## INTS13, Integrator complex subunit 13, Chlorocebus sabaeus

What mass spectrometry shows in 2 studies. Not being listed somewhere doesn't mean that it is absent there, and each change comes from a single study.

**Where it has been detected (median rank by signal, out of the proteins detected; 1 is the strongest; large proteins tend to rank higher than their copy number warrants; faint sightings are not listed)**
Vero E6 cells [no. 2100 of 4000 (1 study)]
Vero E6 cells (Chlorocebus sabaeus with Severe acute respiratory syndrome coronavirus 2) [no. 2200 of 4300 (1 study)]
COS-7 cells [no. 3400 of 7900 (1 study)]